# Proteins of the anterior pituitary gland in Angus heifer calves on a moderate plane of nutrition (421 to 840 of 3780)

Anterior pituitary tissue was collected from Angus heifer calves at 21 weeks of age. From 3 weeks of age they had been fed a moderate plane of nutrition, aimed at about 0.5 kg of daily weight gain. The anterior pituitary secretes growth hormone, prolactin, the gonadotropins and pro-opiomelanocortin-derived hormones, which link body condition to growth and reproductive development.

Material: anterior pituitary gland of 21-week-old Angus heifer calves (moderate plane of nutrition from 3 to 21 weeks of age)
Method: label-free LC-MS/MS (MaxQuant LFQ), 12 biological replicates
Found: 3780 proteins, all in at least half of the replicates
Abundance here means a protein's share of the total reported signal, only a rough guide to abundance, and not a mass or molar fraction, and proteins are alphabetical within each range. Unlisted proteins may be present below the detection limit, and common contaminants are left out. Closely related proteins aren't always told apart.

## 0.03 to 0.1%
ABHD14B Putative protein-lysine deacylase ABHD14B
ACAA2 3-ketoacyl-CoA thiolase, mitochondrial
ACTR2 Actin-related protein 2
AK1 Adenylate kinase isoenzyme 1
AKAP12 Uncharacterized protein
ALDH1A2 Uncharacterized protein
ALDH3A2 Aldehyde dehydrogenase
ALDH5A1 Uncharacterized protein
APMAP Adipocyte plasma membrane-associated protein
APOA4 Apolipoprotein A-IV
ARF4 ADP-ribosylation factor 4
ARHGAP1 Uncharacterized protein
ARL3 ADP-ribosylation factor-like protein 3
ARPC2 Actin-related protein 2/3 complex subunit 2
ASAH1 Acid ceramidase
ASPN Asporin
ATP1B1 Sodium/potassium-transporting ATPase subunit beta
ATP6V0A1 V-type proton ATPase 116 kDa subunit a 1
B2M Beta-2-microglobulin
BGN Biglycan
BPNT1 3'(2'),5'-bisphosphate nucleotidase 1
BREH1 Carboxylic ester hydrolase
CA2 Carbonic anhydrase 2
CADPS Uncharacterized protein
CAT Catalase
CCAR2 Uncharacterized protein
CLTB Clathrin light chain B
COL18A1 Uncharacterized protein
COL4A1 Collagen alpha-1(IV) chain
COL4A2 Collagen alpha-2(IV) chain
COL4A5 Uncharacterized protein
COPE Coatomer subunit epsilon
COX4I1 Cytochrome c oxidase subunit 4 isoform 1, mitochondrial
COX5A Cytochrome c oxidase subunit 5A, mitochondrial
CRMP1 Uncharacterized protein
CRYAB Alpha-crystallin B chain
CSTB Cystatin-B
CTNNB1 Catenin beta-1
DCN Decorin
DCTN2 Dynactin subunit 2
DDX3X Uncharacterized protein
DNPEP Aspartyl aminopeptidase
EEF1D Elongation factor 1-delta
EHD1 EH domain-containing protein 1
EIF5A Eukaryotic translation initiation factor 5A-1
ENPP6 Glycerophosphocholine choline phosphodiesterase ENPP6
EPM2AIP1 Uncharacterized protein
ES1 Es1 protein
F1MZ96 Ig-like domain-containing protein
FARP1 Uncharacterized protein
FARSA FARSA protein
FARSB FARSB protein
FHL1 Uncharacterized protein
FKBP11 Peptidyl-prolyl cis-trans isomerase FKBP11
FKBP3 Peptidyl-prolyl cis-trans isomerase FKBP3
FRAS1 Uncharacterized protein
GARS GARS protein
GBE1 Uncharacterized protein
GC Vitamin D-binding protein
GFPT1 Uncharacterized protein
GLUD1 Glutamate dehydrogenase 1, mitochondrial
GMPPB Mannose-1-phosphate guanylyltransferase catalytic subunit beta
GNAS Guanine nucleotide-binding protein G(s) subunit alpha isoforms short
GOLGB1 Uncharacterized protein
GPD2 Glycerol-3-phosphate dehydrogenase, mitochondrial
HACD3 Very-long-chain (3R)-3-hydroxyacyl-CoA dehydratase 3
HDLBP Uncharacterized protein
HK1 Hexokinase 1
HNRNPA0 Uncharacterized protein
HNRNPH3 Uncharacterized protein
HNRNPUL2 Uncharacterized protein
HPRT1 Hypoxanthine-guanine phosphoribosyltransferase
HSPA13 Heat shock 70 kDa protein 13
IARS IARS protein
IDH3A Isocitrate dehydrogenase
IGFBP5 Insulin-like growth factor-binding protein 5
ILF2 Uncharacterized protein
IPO5 Uncharacterized protein
ITIH4 Inter-alpha-trypsin inhibitor heavy chain H4
KHSRP Uncharacterized protein
KNG1 Kininogen-1
KRT18 Uncharacterized protein
LAMA4 Uncharacterized protein
LANCL1 Glutathione S-transferase LANCL1
LASP1 LIM and SH3 domain protein 1
LCP1 Uncharacterized protein
LMAN1 Uncharacterized protein
LRP1 Uncharacterized protein
LRRC59 Leucine-rich repeat-containing protein 59
LTA4H Leukotriene A-4 hydrolase
MANF Mesencephalic astrocyte-derived neurotrophic factor
MAOA Amine oxidase [flavin-containing] A
MAPK1 Mitogen-activated protein kinase 1
MARCKS Myristoylated alanine-rich C-kinase substrate
MECP2 Methyl-CpG-binding protein 2
MRPS34 Small ribosomal subunit protein mS34
MYL12B/MYL9 Myosin regulatory light chain 12B
MYL6 Myosin light polypeptide 6
MYO1C Unconventional myosin-Ic
NANS N-acetylneuraminic acid synthase
NAPA Alpha-soluble NSF attachment protein
NDRG2 Protein NDRG2
NDUFS1 NADH-ubiquinone oxidoreductase 75 kDa subunit, mitochondrial
NID2 Uncharacterized protein
NRAP Uncharacterized protein
OGN Mimecan
OLFML3 Olfactomedin-like protein 3
PA2G4 Proliferation-associated 2G4, 38kDa
PAFAH1B1 Platelet-activating factor acetylhydrolase IB subunit beta
PC Pyruvate carboxylase, mitochondrial
PCBP2 Poly(RC) binding protein 2
PCMT1 Protein-L-isoaspartate(D-aspartate) O-methyltransferase
PCYOX1 Prenylcysteine oxidase 1
PDCD6IP Uncharacterized protein
PDHA1 Pyruvate dehydrogenase E1 component subunit alpha, somatic form, mitochondrial
PDHB Pyruvate dehydrogenase E1 component subunit beta, mitochondrial
PFKM ATP-dependent 6-phosphofructokinase, muscle type
PGM3 Phosphoacetylglucosamine mutase
PHB1 Prohibitin 1
PHB2 Prohibitin-2
PPA1 Inorganic pyrophosphatase
PPP1CB Serine/threonine-protein phosphatase PP1-beta catalytic subunit
PRKCSH Glucosidase 2 subunit beta
PRPF8 PRPF8 protein
PSIP1 PC4 and SFRS1-interacting protein
PSMA2 Proteasome subunit alpha type-2
PSMA5 Proteasome subunit alpha type-5
PSMC2 26S proteasome regulatory subunit 7
PSMD13 26S proteasome non-ATPase regulatory subunit 13
PSMD3 26S proteasome non-ATPase regulatory subunit 3
PSMD5 26S proteasome non-ATPase regulatory subunit 5
RAB2A RAB2A, member RAS oncogene family
RAB7A Ras-related protein Rab-7a
RBP4 Retinol-binding protein 4
RHOA Transforming protein RhoA
RNH1 Ribonuclease inhibitor
RPL11 Large ribosomal subunit protein uL5
RPL14 Large ribosomal subunit protein eL14
RPL17 Large ribosomal subunit protein uL22
RPL18 Large ribosomal subunit protein eL18
RPL18A Large ribosomal subunit protein eL20
RPL21 Similar to ribosomal protein L21
RPL23 Large ribosomal subunit protein uL14
RPL26 Large ribosomal subunit protein uL24
RPL28 Large ribosomal subunit protein eL28
RPL30 Large ribosomal subunit protein eL30
RPL35 Large ribosomal subunit protein uL29
RPL9 Large ribosomal subunit protein uL6
RPLP1 Large ribosomal subunit protein P1
RPS10 Small ribosomal subunit protein eS10
RPS11 Small ribosomal subunit protein uS17
RPS13 Small ribosomal subunit protein uS15
RPS15A Small ribosomal subunit protein uS8
RPS19 Small ribosomal subunit protein eS19
RPS25 Small ribosomal subunit protein eS25
RPS5 Small ribosomal subunit protein uS7
RTN1 Reticulon
SAFB Uncharacterized protein
SAR1A Small COPII coat GTPase SAR1A
SCARB2 SCARB2 protein
SCFD1 Uncharacterized protein
SEPTIN11 Septin-11
SERPINI1 Uncharacterized protein
SET Uncharacterized protein
SF3B1 Uncharacterized protein
SLC25A3 Solute carrier family 25 member 3
SNRNP200 Uncharacterized protein
SRI Sorcin
SRSF3 Serine/arginine-rich splicing factor 3
SUCLG1 Succinate--CoA ligase [ADP/GDP-forming] subunit alpha, mitochondrial
SUCLG2 Succinate--CoA ligase [GDP-forming] subunit beta, mitochondrial
TALDO1 Transaldolase
TARS1 Threonine--tRNA ligase 1, cytoplasmic
THRAP3 Uncharacterized protein
TKFC Triokinase/FMN cyclase
TMEM43 TMEM43 protein
TPR Uncharacterized protein
TUBA3 Tubulin alpha-3 chain
TUBB3 Tubulin beta-3 chain
TXNL1 Uncharacterized protein
UBE2N Ubiquitin-conjugating enzyme E2 N
UTRN Uncharacterized protein
VAPB Vesicle-associated membrane protein-associated protein B
XPO1 Uncharacterized protein
YWHAG 14-3-3 protein gamma

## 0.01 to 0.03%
ACADSB Short/branched chain specific acyl-CoA dehydrogenase, mitochondrial
AK3 GTP:AMP phosphotransferase AK3, mitochondrial
AKAP9 Uncharacterized protein
ANXA7 Annexin A7
AP1B1 AP complex subunit beta
AP2M1 AP-2 complex subunit mu
APEX1 DNA repair nuclease/redox regulator APEX1
APOH Beta-2-glycoprotein 1
ARPC1A Actin-related protein 2/3 complex subunit 1A
ARPC4 Actin-related protein 2/3 complex subunit 4
ARSA Arylsulfatase A
ASS1 Argininosuccinate synthase
ATP6V1E1 V-type proton ATPase subunit E 1
ATP6V1H V-type proton ATPase subunit H
BCLAF1 Uncharacterized protein
BLVRB Flavin reductase (NADPH)
C10H14ORF166 Chromosome 14 open reading frame 166 ortholog
CAD Uncharacterized protein
CAPN1 Calpain-1 catalytic subunit
CAPNS1 Calpain small subunit 1
CAPZB F-actin-capping protein subunit beta
CDC42 Cell division control protein 42 homolog
CHID1 Chitinase domain-containing protein 1
CISD1 CDGSH iron-sulfur domain-containing protein 1
CKAP4 Uncharacterized protein
CMPK1 UMP-CMP kinase
CNN3 Calponin-3
CNPY2 Canopy 2 homolog (Zebrafish)
COX6A1 Cytochrome c oxidase subunit 6A1, mitochondrial
CTNND1 Uncharacterized protein
DDX5 Uncharacterized protein
DDX6 Uncharacterized protein
DHX15 DHX15 protein
DLST Dihydrolipoyllysine-residue succinyltransferase component of 2-oxoglutarate dehydrogenase complex, mitochondrial
DNAJC5 DnaJ homolog subfamily C member 5
DNM1L Dynamin-1-like protein
DNM2 Dynamin-2
DST Uncharacterized protein
DYNC1I2 Cytoplasmic dynein 1 intermediate chain 2
EEA1 Uncharacterized protein
EFTUD2 116 kDa U5 small nuclear ribonucleoprotein component
EHD4 Uncharacterized protein
EIF1 Eukaryotic translation initiation factor 1
EIF3B Eukaryotic translation initiation factor 3 subunit B
EIF3L Eukaryotic translation initiation factor 3 subunit L
EIF4A1 Eukaryotic initiation factor 4A-I
EIF4A3 Eukaryotic initiation factor 4A-III
EIF4G1 Uncharacterized protein
EMILIN1 Uncharacterized protein
ERLIN2 Erlin-2
ETFA Electron transfer flavoprotein subunit alpha, mitochondrial
ETFB Electron transfer flavoprotein subunit beta
F1MKS3 Uncharacterized protein
FAU Small ribosomal subunit protein eS30
FBL Uncharacterized protein
FBN1 Fibrillin-1
FECH Ferrochelatase, mitochondrial
FH Fumarate hydratase
FKBP1A Peptidyl-prolyl cis-trans isomerase FKBP1A
FKBP2 Peptidyl-prolyl cis-trans isomerase FKBP2
FN1 Fibronectin
FSCN1 Fascin
FUBP1 Uncharacterized protein
G5E5T5 Ig-like domain-containing protein
G6PD Glucose-6-phosphate 1-dehydrogenase
GBA1 Lysosomal acid glucosylceramidase
GCN1 Uncharacterized protein
GLOD4 Uncharacterized protein
GLUL Glutamine synthetase
GMPPA Uncharacterized protein
GNAQ Uncharacterized protein
GORASP2 Uncharacterized protein
GPX1 Glutathione peroxidase 1
GSTA4 Glutathione S-transferase A4
GTF2I General transcription factor II-I
HADH Uncharacterized protein
HDGFRP3 HDGF like 3
HINT2 Adenosine 5'-monophosphoramidase HINT2
HNRNPAB Heterogeneous nuclear ribonucleoprotein A/B
HNRNPF Heterogeneous nuclear ribonucleoprotein F
HRG Histidine-rich glycoprotein
HRMT1L2 HMT1 hnRNP methyltransferase-like 2 isoform 3
HSD17B10 3-hydroxyacyl-CoA dehydrogenase type-2
HTATIP2 HIV-1 Tat interactive protein 2, 30kDa
HUWE1 Uncharacterized protein
IDH1 Isocitrate dehydrogenase [NADP] cytoplasmic
IDH3B Isocitrate dehydrogenase [NAD] subunit beta, mitochondrial
ITGB2 Integrin beta-2
JUP Junction plakoglobin
KARS Lysine--tRNA ligase
KHDRBS1 KH domain containing, RNA binding, signal transduction associated 1
KIAA1324 Endosome-lysosome associated apoptosis and autophagy regulator 1
LAMC3 Uncharacterized protein
LAMP1 Lysosome-associated membrane glycoprotein 1
LIMA1 Uncharacterized protein
LMAN2 LMAN2 protein
LOC535277 LOC535277 protein
LRBA Uncharacterized protein
LZTFL1 Leucine zipper transcription factor-like protein 1
MACF1 Uncharacterized protein
MANBA Beta-mannosidase
MAP1A Uncharacterized protein
MAP2K1 MAP2K1 protein
MAP2K2 MAP2K2 protein
MARS1 Methionine--tRNA ligase, cytoplasmic
MCFD2 Uncharacterized protein
MLEC MLEC protein
MOGS Uncharacterized protein
MTHFD1 MTHFD1 protein
MVP Major vault protein
MYO6 Unconventional myosin-VI
MYOF Uncharacterized protein
NAP1L4 Nucleosome assembly protein 1-like 4
NDUFA9 NADH dehydrogenase [ubiquinone] 1 alpha subcomplex subunit 9, mitochondrial
NDUFV1 NADH dehydrogenase [ubiquinone] flavoprotein 1, mitochondrial
NSFL1C NSFL1 cofactor p47
NUDC Nuclear migration protein nudC
NUTF2 Nuclear transport factor 2
OAT Ornithine aminotransferase, mitochondrial
OLFML1 Uncharacterized protein
OPA1 Uncharacterized protein
OSBP Oxysterol-binding protein
OTUB1 Ubiquitin thioesterase
p97bcnt2 Bucentaur-2
PAFAH1B3 Platelet-activating factor acetylhydrolase IB subunit alpha1
PAICS Phosphoribosylaminoimidazole carboxylase, phosphoribosylaminoimidazole succinocarboxamide synthetase
PCSK1 Neuroendocrine convertase 1
PDXK Pyridoxal kinase
PFKP ATP-dependent 6-phosphofructokinase
PHPT1 14 kDa phosphohistidine phosphatase
PLG Plasminogen
POR NADPH--cytochrome P450 reductase
PPA2 Pyrophosphatase (Inorganic) 2
PPID Peptidyl-prolyl cis-trans isomerase D
PPL Uncharacterized protein
PPT1 Palmitoyl-protein thioesterase 1
PRDX3 Thioredoxin-dependent peroxide reductase, mitochondrial
PRKCE Protein kinase C epsilon type
PRPF19 Pre-mRNA-processing factor 19
PRPS1 Ribose-phosphate pyrophosphokinase 1
PSMA3 Proteasome subunit alpha type-3
PSMA6 Proteasome subunit alpha type-6
PSMB1 Proteasome subunit beta type-1
PSMB5 Proteasome subunit beta type-5
PSMC1 Proteasome (Prosome, macropain) 26S subunit, ATPase, 1
PSMC3 Uncharacterized protein
PSMC6 26S proteasome regulatory subunit 10B
PSMD12 26S proteasome non-ATPase regulatory subunit 12
PSMD6 26S proteasome non-ATPase regulatory subunit 6
PSMD7 26S proteasome non-ATPase regulatory subunit 7
PSME2 Proteasome activator complex subunit 2
PTGES3 Prostaglandin E synthase 3
PTGR1 Prostaglandin reductase 1
PTGR2 Prostaglandin reductase 2
PTPRN Receptor-type tyrosine-protein phosphatase-like N
Q2KIT0 Protein HP-20 homolog
RAB10 RAB10 protein
RAB27A RAB27A protein
RAB3D Uncharacterized protein
RAB5C Ras-related protein Rab-5C
RAC1 Ras-related C3 botulinum toxin substrate 1
RAD23B UV excision repair protein RAD23 homolog B
RARS1 Arginine--tRNA ligase, cytoplasmic
RBBP4 Histone-binding protein RBBP4
RBM14 RNA-binding protein 14
RBM3 Uncharacterized protein
RCN2 Reticulocalbin 2, EF-hand calcium binding domain
RDX Radixin
RPL12 Large ribosomal subunit protein uL11
RPL13A Large ribosomal subunit protein uL13
RPL22 Uncharacterized protein
RPL24 Large ribosomal subunit protein eL24
RPL27A Large ribosomal subunit protein uL15
RPL31 Large ribosomal subunit protein eL31
RPL32 Large ribosomal subunit protein eL32
RPS12 Small ribosomal subunit protein eS12
RPS15 Small ribosomal subunit protein uS19
RPS17 Small ribosomal subunit protein eS17
RPS26 Small ribosomal subunit protein eS26
RPS27L Small ribosomal subunit protein eS27-like
RPS28 Small ribosomal subunit protein eS28
RUVBL2 RuvB-like 2
S100A10 Protein S100-A10
S100B Protein S100-B
SCIN Scinderin
SEC24D Uncharacterized protein
SEPT9 Uncharacterized protein
SERBP1 SERPINE1 mRNA binding protein 1
SERPINA3 Uncharacterized protein
SERPINB1 Leukocyte elastase inhibitor
SF3A1 Splicing factor 3A subunit 1
SF3B3 Splicing factor 3B subunit 3
SH3BGRL3 SH3 domain-binding glutamic acid-rich-like protein 3
SLC25A12 SLC25A12 protein
SLC25A4 ADP/ATP translocase 1
SMC3 Structural maintenance of chromosomes protein 3
SOD2 Superoxide dismutase [Mn], mitochondrial
SRP72 Signal recognition particle subunit SRP72
SRSF6 Serine/arginine-rich splicing factor 6
SRSF7 Serine/arginine-rich splicing factor 7
SSB Lupus La protein homolog
SSR4 Translocon-associated protein subunit delta
STMN1 Stathmin
SUCLA2 Succinate--CoA ligase [ADP-forming] subunit beta, mitochondrial
SYNE2 Uncharacterized protein
TAGLN Transgelin
TGM2 Protein-glutamine gamma-glutamyltransferase 2
TMED2 RNP24
TMED7 TMED7 protein
TNS1 Tensin-1
TOLLIP Toll-interacting protein
TOM1 Target of myb1
TOMM70A Translocase of outer mitochondrial membrane 70
TOR1AIP1 Torsin-1A-interacting protein 1
TPM1 Tropomyosin alpha-1 chain
TRA2B Transformer-2 protein homolog beta
TRIM25 TRIM25 protein
TRIM28 Uncharacterized protein
TTLL12 Uncharacterized protein
TTPAL Uncharacterized protein
TUBA1D Tubulin alpha-1D chain
U2AF2 U2 small nuclear RNA auxiliary factor 2
UBA2 UBA2 protein
UBE2I SUMO-conjugating enzyme UBC9
UCHL3 Ubiquitin carboxyl-terminal hydrolase isozyme L3
UGGT1 Uncharacterized protein
UPF1 Uncharacterized protein
UQCRB Cytochrome b-c1 complex subunit 7
UQCRC1 Cytochrome b-c1 complex subunit 1, mitochondrial
USP5 Ubiquitinyl hydrolase 1
VAMP2 Vesicle-associated membrane protein 2
VPS13C Uncharacterized protein
VPS35 Vacuolar protein sorting-associated protein 35
VWA5A Uncharacterized protein
WARS1 Tryptophan--tRNA ligase, cytoplasmic